Title: Homo sapiens TAF1 (Transcription initiation factor TFIID subunit 1)

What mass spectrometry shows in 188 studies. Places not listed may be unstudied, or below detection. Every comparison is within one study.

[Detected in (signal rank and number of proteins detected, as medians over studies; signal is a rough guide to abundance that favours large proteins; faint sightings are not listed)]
skull [rank 320 of 5100 (1 study)]
vertebra [rank 650 of 5700 (1 study)]
kidney organoids [rank 550 of 3400 (1 study)]
prostate cancer organoids [rank 1400 of 7100 (1 study)]
D283 Med cells [rank 1700 of 9600 (1 study)]
RC-K8 cells [rank 1600 of 7800 (1 study)]
T-ALL cells [rank 1800 of 7500 (1 study)]
melanoma [rank 1800 of 7300 (1 study)]
JJN-3 cells [rank 2200 of 8400 (1 study)]
NCI-H929 cells [rank 2300 of 8500 (1 study)]
KBM-7 cells [rank 2300 of 7500 (1 study)]
OCI-Ly1 cells [rank 2600 of 7900 (1 study)]
HaCaT cells (Homo sapiens with Human alphaherpesvirus 1) [rank 2700 of 6600 (1 study)]
KCNR cells [rank 3200 of 8700 (1 study)]
MAST109 cells [rank 3300 of 8700 (1 study)]
MOLT-4 cells [rank 2500 of 5000 (1 study)]
AML cells [rank 2700 of 5800 (2 studies, 1500 to 3900)]
mesenchymal stem cells [rank 2900 of 6800 (1 study)]
vertebra bone marrow [rank 2700 of 5400 (1 study)]
A375 cells [rank 3200 of 7500 (2 studies, 3000 to 3300)]
MEL202 R625G-DEG cells [rank 3300 of 7900 (1 study)]
HaCaT cells [rank 3100 of 6600 (1 study)]
CD4+ T cells [rank 3300 of 7700 (1 study)]
Mast97 cells [rank 3500 of 8700 (1 study)]
NALM-6 cells [rank 3500 of 8100 (1 study)]
skull bone marrow [rank 2600 of 4300 (1 study)]
BT-549 cells [rank 3500 of 7500 (1 study)]
Flp-In 293 cells [rank 3500 of 7700 (1 study)]
HAP1 cells [rank 3500 of 7200 (5 studies, 2500 to 5600)]
KYSE-270 cells [rank 3700 of 8300 (1 study)]
Huh7 cells (Homo sapiens with MERS coronavirus) [rank 3400 of 6900 (1 study)]
HFFF-TERT fibroblasts (Homo sapiens with human cytomegalovirus) [rank 3500 of 7300 (1 study)]
iPSC-derived neural cells [rank 3800 of 8300 (1 study)]
1321N1 cells [rank 4400 of 11000 (1 study)]
Flp-In T-REx 293 cells [rank 3800 of 8300 (1 study)]
T2 cells [rank 2900 of 4700 (1 study)]
A549 cells (Homo sapiens with Influenza A virus) [rank 4000 of 8800 (2 studies, 2300 to 5700)]
KM12 cells [rank 3500 of 6700 (1 study)]
N/TERT-1 keratinocytes [rank 3600 of 6900 (1 study)]
LM2 cells [rank 3600 of 7100 (1 study)]
22Rv1 cells [rank 3700 of 7300 (1 study)]
HepG2 cells [rank 3800 of 7500 (6 studies, 2300 to 5200)]
pelvis bone marrow [rank 3200 of 5500 (1 study)]
K029A cells [rank 3600 of 6600 (1 study)]
SH-SY5Y cells [rank 4300 of 9400 (5 studies, 430 to 6700)]
LS180 cells [rank 4600 of 11000 (1 study)]
peripheral blood AML blasts [rank 3300 of 5500 (1 study)]
induced pluripotent stem cells [rank 4000 of 7800 (5 studies, 1900 to 6000)]
BT-20 cells [rank 4100 of 8100 (1 study)]
iPSC-derived cardiomyocytes [rank 4800 of 11000 (1 study)]
MDA-MB-468 cells [rank 4800 of 11000 (1 study)]
peripheral blood mononuclear cells [rank 3500 of 5500 (2 studies, 3000 to 4000)]
VCaP cells [rank 3900 of 7100 (1 study)]
HCT116 cells [rank 4000 of 7100 (10 studies, middle half 3800 to 4300)]
HEK293 cells [rank 4400 of 8900 (7 studies, 3200 to 5500)]
MIA PaCa-2 cells [rank 4200 of 7800 (2 studies, 4000 to 4300)]
NCI-H2030 cells [rank 4200 of 7900 (1 study)]
SEM cells [rank 4300 of 8100 (1 study)]
iPSC-derived neuronal cells [rank 4200 of 7600 (1 study)]
peripheral blood leukemia cells [rank 3600 of 5500 (1 study)]
COR-L24 cells [rank 4400 of 8500 (1 study)]
VL-17A cells [rank 3800 of 6100 (1 study)]
MCF7 and T47D cells [rank 4200 of 7400 (1 study)]
Huh7 cells (Homo sapiens with SARS coronavirus) [rank 3900 of 6500 (1 study)]
K562 cells [rank 4300 of 7700 (8 studies, middle half 3400 to 4500)]
Ramos cells [rank 4100 of 6800 (1 study)]
SNU-C5 cells [rank 4400 of 8000 (1 study)]
HMy2.C1R cells [rank 4400 of 7700 (1 study)]
Jurkat cells [rank 4300 of 7500 (5 studies, 1900 to 5000)]
embryonic stem cells [rank 4600 of 8300 (2 studies, 4400 to 4700)]
SNU-C5 cells (Homo sapiens with Escherichia coli) [rank 4800 of 9100 (1 study)]
JeKo-1 cells [rank 3800 of 5500 (1 study)]
LP-1 cells [rank 4600 of 8100 (1 study)]
MD55A3 cells [rank 4500 of 7700 (1 study)]
RKO cells [rank 4300 of 7300 (1 study)]
HFFF-TERT fibroblasts (Homo sapiens with Human betaherpesvirus 5) [rank 4300 of 7000 (2 studies, 3500 to 5100)]
fibroblasts (Homo sapiens with Human betaherpesvirus 5) [rank 4300 of 6900 (1 study)]
SUM159PT cells [rank 4300 of 6800 (2 studies, 3600 to 5000)]
NCI-H660 cells [rank 5000 of 9500 (1 study)]
Merkel cell carcinoma xenograft tumor (Homo sapiens with Mus musculus) [rank 5400 of 11000 (1 study)]
OPM-2 cells [rank 4700 of 8100 (1 study)]
retinal pigment epithelium [rank 4400 of 7100 (1 study)]
U2OS cells [rank 4600 of 7700 (2 studies)]
iPSC-derived microglia [rank 4200 of 6500 (1 study)]
NCI-H1975 cells [rank 4700 of 7900 (1 study)]
OVCAR-3 cells [rank 4500 of 7300 (1 study)]
SK-MEL-28 cells [rank 5500 of 11000 (1 study)]
urothelial cells [rank 4600 of 7500 (1 study)]
A431 cells [rank 4800 of 8000 (2 studies, 4300 to 5200)]
KM12C cells [rank 4400 of 6800 (1 study)]
HT-1080 cells [rank 4900 of 8500 (2 studies, 4900 to 5000)]
ARPE-19 cells [rank 4900 of 8300 (1 study)]
MCF-7 cells [rank 4700 of 7600 (9 studies, middle half 4300 to 5100)]
medulloblastoma [rank 4900 of 8200 (1 study)]
lentoid bodies [rank 5000 of 8700 (1 study)]
SK-MEL-147 cells [rank 4800 of 8000 (1 study)]
GSC456 glioblastoma stem cells [rank 4500 of 7000 (1 study)]
medulloblastoma tumor [rank 4900 of 8300 (1 study)]
HMC3 cells [rank 4900 of 8100 (2 studies, 4500 to 5200)]
ovarian tumor [rank 5100 of 8900 (1 study)]
PANC-1 cells [rank 5000 of 8400 (1 study)]
A549 cells [rank 4700 of 7500 (5 studies, 3600 to 6100)]
HFFF2 cells (Homo sapiens with Human betaherpesvirus 5) [rank 4500 of 6800 (1 study)]
iPSC-derived macrophages [rank 5200 of 9100 (1 study)]
urothelial cells (Homo sapiens with BK polyomavirus) [rank 4800 of 7500 (1 study)]
SNU-423 cells [rank 4500 of 6600 (1 study)]
proximal tubular epithelial cells [rank 4400 of 6400 (1 study)]
CD34+ hematopoietic stem/progenitor cells [rank 4600 of 7000 (1 study)]
OV231 cells [rank 4700 of 7200 (1 study)]
T47D cells [rank 4600 of 6900 (1 study)]
A549-ACE2 cells (Homo sapiens with Severe acute respiratory syndrome coronavirus 2) [rank 4400 of 6300 (1 study)]
skin tumor [rank 4500 of 6500 (1 study)]
fibroblasts [rank 4700 of 7200 (2 studies, 4600 to 4800)]
LPS141 cells [rank 5100 of 8200 (1 study)]
Hep3B2.1-7 cells [rank 4500 of 6600 (1 study)]
prostate cancer cells [rank 5500 of 9600 (1 study)]
SW480 cells [rank 4600 of 6700 (4 studies, 3600 to 6300)]
renal proximal tubular epithelial cells (Homo sapiens with BK polyomavirus) [rank 4900 of 7500 (1 study)]
SK-MEL-2 cells [rank 5100 of 8000 (1 study)]
Huh7 cells (Homo sapiens with Severe acute respiratory syndrome coronavirus 2) [rank 4900 of 7600 (1 study)]
HEK293T cells [rank 5200 of 8500 (7 studies, 2200 to 6400)]
renal proximal tubular epithelial cells [rank 4900 of 7500 (1 study)]
Huh7 cells [rank 5000 of 7600 (3 studies, 3600 to 5400)]
LS1034 cells [rank 5100 of 7900 (1 study)]
SW620 cells [rank 4700 of 6800 (1 study)]
PSN1 cells [rank 5400 of 8900 (1 study)]
articular chondrocytes [rank 4900 of 7200 (1 study)]
BLM cells [rank 5100 of 7700 (1 study)]
A-498 cells [rank 5100 of 7400 (1 study)]
SW1463 cells [rank 5500 of 8600 (1 study)]
MDA-MB-231 cells [rank 5800 of 9500 (2 studies, 5400 to 6200)]
T-REx-293 cells [rank 5700 of 8900 (1 study)]
SU.86.86 cells [rank 5500 of 7900 (1 study)]
LNCaP cells [rank 6000 of 8800 (1 study)]
PC-3 cells [rank 6200 of 9000 (1 study)]
HT-29 cells [rank 6500 of 9400 (2 studies, 6200 to 6800)]
kidney tubular epithelial cells [rank 6400 of 9200 (1 study)]

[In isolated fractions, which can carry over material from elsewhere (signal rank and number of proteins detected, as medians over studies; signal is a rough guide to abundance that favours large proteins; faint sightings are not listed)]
RPE1 cells, chromatin [rank 720 of 4600 (1 study)]
T47D cells, mitochondria [rank 580 of 2100 (1 study)]
Huh7 cells, nucleus [rank 970 of 4200 (1 study)]
HEK293 cells, chromatin [rank 1200 of 4500 (1 study)]

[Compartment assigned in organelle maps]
nucleus [NCI-H2009 cells, NCI-H727 cells, HEK293 cells]
nucleosol [HCC827 cells, MCF7 cells]

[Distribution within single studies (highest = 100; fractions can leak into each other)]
KYSE-270 cells 100, COR-L24 cells 71, SU.86.86 cells 25, TT cells 18
skull 100, vertebra 51, pelvis 8
HCT116 cells 100, U2OS cells 76, HEK293T cells 73, RPE1 cells 54
fractions of neural stem cells: nucleus 100, whole 35, cytosol 28

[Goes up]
orthochromatic stage vs polychromatophilic stage — FACS-sorted erythroid cells from in vitro differentiation of human CD34+ hematopoietic stem and progenitor cells — 2.3× (n=4)
invasive carcinoma vs FOXJ1-negative epithelium — laser-microdissected epithelial cells from human fallopian tube lesions and high-grade serous carcinoma — 1.6× (n=6)
cPDS vs untreated — human HEK293T cells — 1.7× (n=5)
MLN4924 vs DMSO in complete medium — human HEK293T cells — 2.1× (n=4)
iPSC 201B7 vs parental dermal fibroblasts — human induced pluripotent stem cells 201B7 vs human dermal fibroblasts HDF1388 in culture — 2.2× (n=3)
day 7 of differentiation vs day 0 iPSCs — human Ff-I01 iPSCs differentiated into hepatocyte-like cells in 2D culture — 1.9× (n=3)
day 9 of differentiation vs day 0 iPSCs — human Ff-I01 iPSCs differentiated into hepatocyte-like cells in 2D culture — 1.8× (n=3)
day 11 of differentiation vs day 0 iPSCs — human Ff-I01 iPSCs differentiated into hepatocyte-like cells in 2D culture — 1.7× (n=3)

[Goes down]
adrenocortical tumour vs normal adrenal tissue — adrenal gland tissue from children — 1.8× (n=32)
EBV infection (2 days) vs uninfected — primary B cells isolated from human peripheral blood and cultured — 1.3× (n=3)
EBV infection (4 days) vs uninfected — primary B cells isolated from human peripheral blood and cultured — 1.8× (n=3)
EBV infection (7 days) vs uninfected — primary B cells isolated from human peripheral blood and cultured — 1.8× (n=3)
EBV infection (14 days) vs uninfected — primary B cells isolated from human peripheral blood and cultured — 2× (n=3)
EBV infection (28 days) vs uninfected — primary B cells isolated from human peripheral blood and cultured — 2× (n=3)
doxycycline-induced EWSR1-FLI1 knockdown vs untreated — human EW-1 Ewing sarcoma cells with doxycycline-inducible EWSR1-FLI1 shRNA — 3× (n=3)
cysteine-free medium vs complete medium (24 h) — human HEK293T cells — 1.9× (n=4)
day 1 vs day 0 of neuronal differentiation — H9 human embryonic stem cells differentiating into induced neurons by NGN2 induction — 1.3× (n=2)
day 2 vs day 0 of neuronal differentiation — H9 human embryonic stem cells differentiating into induced neurons by NGN2 induction — 1.3× (n=2)
day 8 vs day 0 of neuronal differentiation — H9 human embryonic stem cells differentiating into induced neurons by NGN2 induction — 1.5× (n=2)
day 10 vs day 0 of neuronal differentiation — H9 human embryonic stem cells differentiating into induced neurons by NGN2 induction — 1.4× (n=2)
day 7 of neuronal induction vs undifferentiated iPSCs — human iPSC-derived cells carrying doxycycline-inducible NGN2, cultured feeder-free — 1.7× (n=3)
iPSC-derived endothelial cells (day 21) vs undifferentiated iPSCs — human iPSC-derived endothelial cells vs human induced pluripotent stem cells — 2.4× (n=3)
day 17 of differentiation vs day 0 — human induced pluripotent stem cells differentiated into keratinocytes in culture — 1.8× (n=5)
day 10 of neuronal differentiation vs undifferentiated iPSCs — human KOLF2.1J iPSCs differentiated into neurons in culture — 2.4× (n=5)
12 h after enzymatic dissociation vs undissociated monolayer — human induced pluripotent stem cell-derived retinal pigment epithelium monolayers — 1.9× (n=3)
48 h after enzymatic dissociation vs undissociated monolayer — human induced pluripotent stem cell-derived retinal pigment epithelium monolayers — 2.4× (n=3)
differentiation for 10 days vs undifferentiated, wild type — human SH-SY5Y neuroblastoma cells — 1.7× (n=3)
H2O2 (60 min) vs untreated — chromatin fraction of human U2OS cells — 1.6× (n=4)

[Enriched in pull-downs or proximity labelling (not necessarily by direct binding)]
BRD9-TurboID vs mCherry-TurboID control — streptavidin pull-downs of biotinylated proteins from human A549 cells expressing BRD9-TurboID vs streptavidin pull-downs of biotinylated proteins from human A549 cells expressing mCherry-TurboID — 15× (n=3)
BirA*-METTL3 (N-terminal) pull-down vs BirA* alone — streptavidin BioID pull-downs from human HEK293 T-REx Flp-In cells — 2.1× (n=4)
BirA-ADAR1 p110 EAA mutant vs BirA-GFP, untreated — BioID proximity-labeling pull-downs from human Flp-In T-REx 293 cells — quantified only in p110 EAA untreated (n=3)
BirA-ADAR1 p110 EAA mutant vs BirA-GFP, both interferon alpha 2a treated — BioID proximity-labeling pull-downs from human Flp-In T-REx 293 cells — quantified only in p110 EAA IFN (n=3)
BirA-ADAR1 p110 EAA mutant vs BirA-GFP, both poly(I:C) treated — BioID proximity-labeling pull-downs from human Flp-In T-REx 293 cells — quantified only in p110 EAA poly(I:C) (n=3)
anti-IGF2BP3 pull-down vs control IgG, DMSO vehicle — anti-IGF2BP3 or control IgG immunoprecipitates from human HCT116 cells — quantified only in IGF2BP3 DMSO (n=3)
anti-IGF2BP3 pull-down with RNase wash vs control IgG, DMSO vehicle — anti-IGF2BP3 or control IgG immunoprecipitates from human HCT116 cells — quantified only in IGF2BP3 DMSO RNase (n=3)
MAFG miniTurbo pull-down (DMSO) vs NLS-miniTurbo control — streptavidin pull-downs of biotinylated proteins from human HEK293T cells expressing miniTurbo fusions — 9× (n=2)
CXXC1 pull-down vs IgG control — anti-IgG, anti-CXXC1 and anti-SETD1 immunoprecipitations from human multiple myeloma cells — 5.1× (n=4)
C/EBPα p42-BirA vs BirA alone — neutravidin pull-downs of biotinylated proteins from human NB4 cells expressing BirA ligase — 3× (n=8)

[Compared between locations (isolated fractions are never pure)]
nucleus vs cytosol, resting cells — Homo sapiens CD4+ T cells — 11× higher (n=3)
nuclear fraction vs cytoplasmic fraction — Homo sapiens HEK293F cells — quantified only in nucleus input (n=4)
HUVECs vs iPSCs — Homo sapiens — 3.1× lower (n=3)
nucleus vs whole cell input — human neural stem cells — 2.8× higher (n=4)
nucleus vs cytosol — human neural stem cells — 3.5× higher (n=4)
skull vs pelvis — Homo sapiens — 7.6× higher (n=15)

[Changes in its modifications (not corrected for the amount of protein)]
K1348 acetylation (P21675): KANSL2 knockout vs wild type — human JJN3 multiple myeloma cells — 1.6× lower (n=4)
K1556 acetylation (P21675): HDAC3 knockout with catalytically inactive HDAC3 vs wild type — human HAP1 cells — 1.7× higher (n=3)
S1173 phosphorylation (P21675): 10% serum (10 min) vs untreated — human DLD-1 cells — 32× lower (n=4)
S1173 phosphorylation (P21675): cisplatin for 24 h vs untreated, V5 control cells — human OVCAR5 ovarian cancer cells — 1.8× higher (n=4)
S1173 phosphorylation (P21675): cisplatin for 24 h vs untreated, V5-CT45 cells — human OVCAR5 ovarian cancer cells — 2.5× higher (n=4)
S1176 phosphorylation (P21675): cisplatin for 24 h vs untreated, V5-CT45 cells — human OVCAR5 ovarian cancer cells — 1.9× higher (n=4)
T1701 phosphorylation (P21675): 10% serum (10 min) vs untreated — human cardiac myocytes (HCM) in culture — 2.9× lower (n=4)
T1701 phosphorylation (P21675): 10% serum (10 min) vs untreated — human DLD-1 cells — 1.7× lower (n=4)
T1701 phosphorylation (P21675): 10% serum (10 min) vs untreated — human HaCaT cells — 4.5× lower (n=4)
T1701 phosphorylation (P21675): 10% serum (10 min) vs untreated — human HepG2 cells — 3.9× lower (n=4)